## Rattus norvegicus Acot2, Acyl-coenzyme A thioesterase 2, mitochondrial

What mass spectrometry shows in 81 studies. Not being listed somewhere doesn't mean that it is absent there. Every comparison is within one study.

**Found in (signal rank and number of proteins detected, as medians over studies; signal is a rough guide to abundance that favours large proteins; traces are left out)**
* left ventricle	no. 92 of 5400 (1 study)
* right ventricle	no. 99 of 5300 (1 study)
* heart	no. 100 of 3200 (10 studies, middle half 93 to 160)
* heart left ventricle	no. 120 of 3300 (3 studies, 83 to 190)
* heart ventricle	no. 110 of 2100 (1 study)
* right atrium	no. 200 of 5700 (1 study)
* kidney tubules	no. 240 of 5900 (1 study)
* left atrium	no. 230 of 5600 (1 study)
* glomerulus	no. 370 of 6200 (1 study)
* kidney	no. 320 of 4000 (6 studies, 230 to 630)
* muscle	no. 260 of 1400 (1 study)
* atrial cardiomyocytes	no. 480 of 4400 (1 study)
* liver	no. 450 of 3300 (13 studies, middle half 360 to 540)
* cardiomyocyte-neuron co-culture	no. 430 of 2500 (1 study)
* plantaris muscle	no. 290 of 1100 (1 study)
* liver microtissues	no. 270 of 880 (1 study)
* cerebellar white matter	no. 700 of 4900 (1 study)
* ovary	no. 560 of 2400 (1 study)
* skeletal muscle	no. 580 of 2600 (2 studies, 400 to 760)
* prostate	no. 720 of 3900 (1 study)
* cardiomyocytes	no. 730 of 3500 (4 studies, 280 to 1400)
* primary hepatocytes	no. 600 of 2200 (1 study)
* tibialis anterior muscle	no. 340 of 640 (1 study)
* trigeminal ganglion	no. 990 of 4800 (1 study)
* cerebellum molecular layer	no. 1100 of 5100 (1 study)
* spleen	no. 820 of 2600 (1 study)
* NR8383 cells	no. 980 of 3700 (2 studies, 630 to 1300)
* submandibular gland	no. 1100 of 4700 (1 study)
* NR8383 macrophages	no. 610 of 1300 (1 study)
* cortical neurons	no. 1200 of 4700 (1 study)
* lung	no. 1200 of 5100 (3 studies, 870 to 1600)
* spinal cord	no. 1600 of 5500 (4 studies, 230 to 1800)
* bone marrow mesenchymal stromal cells	no. 2000 of 7300 (1 study)
* brain	no. 1400 of 3300 (5 studies, 1200 to 2100)
* visual cortex	no. 1000 of 1900 (1 study)
* Sertoli cells	no. 1600 of 4400 (1 study)
* nucleus accumbens	no. 1800 of 5900 (2 studies, 1100 to 2600)
* testis	no. 1400 of 2900 (3 studies, 770 to 1800)
* cardiac fibroblasts	no. 1400 of 2800 (1 study)
* frontal cortex	no. 2000 of 4800 (1 study)
* medial amygdala	no. 2000 of 4500 (1 study)
* hippocampus	no. 2200 of 5600 (5 studies, 1700 to 2600)
* oligodendrocyte precursor cells	no. 1800 of 3400 (1 study)
* R28 cells	no. 2000 of 4200 (1 study)
* lateral septum	no. 2000 of 3800 (1 study)
* neurointermediate lobe of pituitary	no. 2800 of 7000 (1 study)
* INS-1E cells	no. 4100 of 10000 (1 study)
* primitive heart tube	no. 3900 of 7100 (1 study)

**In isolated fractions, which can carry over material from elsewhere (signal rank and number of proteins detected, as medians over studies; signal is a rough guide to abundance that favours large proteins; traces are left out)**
* cardiomyocytes, membranes and myofilaments	no. 250 of 1500 (1 study)
* juxtamedullary renal cortex, depleted of abundant proteins	no. 270 of 1500 (1 study)
* outer renal cortex, depleted of abundant proteins	no. 280 of 1500 (1 study)
* heart, mitochondria	no. 210 of 790 (1 study)
* right ventricle, mitochondria	no. 560 of 2500 (1 study)
* NCI-H358 cells in decellularized lung scaffold, extracellular matrix extract (Homo sapiens with Rattus norvegicus)	no. 810 of 3000 (1 study)

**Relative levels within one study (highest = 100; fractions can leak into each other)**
* left ventricle 100, right ventricle 89, right atrium 27, left atrium 22
* heart 100, kidney 24, liver 14, skeletal muscle 11, down to brain 3
* kidney 100, skeletal muscle 29, lung 14, testis 9
* fractions of INS-1E cells: membranes 100, whole 74, nucleus 23, cytoplasm 6

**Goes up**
* thapsigargin 200 nM (24 h) vs untreated [rat INS-1E insulinoma cells]: 2.7× (n=2)
* 3 days of differentiation vs undifferentiated myoblasts [membrane-enriched fraction of rat L6 myoblast cell line differentiated into myotubes]: 1.4× (n=3)
* 7-day myotubes vs undifferentiated myoblasts [membrane-enriched fraction of rat L6 myoblast cell line differentiated into myotubes]: 2.3× (n=3)
* ZSF1 obese HFpEF vs WKY control [liver of rats]: 1.9× (n=5)
* ATG5 knockout vs wild type [rat PC12 cells (total cell lysate)]: quantified only in ATG5 KO (n=3)
* 2 µM tebufenpyrad (24 h) vs DMSO solvent control [primary rat hepatocytes in culture]: 1.9× (n=3)

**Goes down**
* supravalvar aortic stenosis vs sham control, both sedentary [left ventricle myocardium of adult Wistar rats]: 2.3× (n=10)
* Tbx18 transduction vs GFP transduction [neonatal rat ventricular myocytes in culture]: 1.4× (n=5)

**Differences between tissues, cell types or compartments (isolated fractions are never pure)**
* brain vs liver [Rattus norvegicus]: 3.8× lower (n=3)
* cardiac fibroblasts vs cardiomyocytes [Rattus norvegicus]: 6.2× lower (n=3)
* cytoplasm vs total lysate [Rattus norvegicus INS-1E cells]: 17× lower (n=3)
* nucleus vs total lysate [Rattus norvegicus INS-1E cells]: 3.3× lower (n=3)
* kidney vs lung [Rattus norvegicus]: 7.6× higher (n=8, technical repeats)
* tubules vs glomeruli, after ex vivo perifusion [Rattus norvegicus]: 2.1× higher (n=3)
* left atrium vs left ventricle [heart tissue of rats]: 4.3× lower (n=3)
* liver vs brain [Rattus norvegicus]: 4.6× higher (n=8, technical repeats)
* lung vs kidney [Rattus norvegicus]: 7.2× lower (n=4)
* right atrium vs right ventricle [heart tissue of rats]: 3.1× lower (n=3)
* skeletal muscle vs heart [Rattus norvegicus]: 7.9× lower (n=8, technical repeats)
* leg muscle vs kidney [Rattus norvegicus]: 3.1× lower (n=4)
* testis vs liver, both fresh frozen [Rattus norvegicus]: 8.2× lower (n=4)
* testis vs kidney [Rattus norvegicus]: 11× lower (n=4)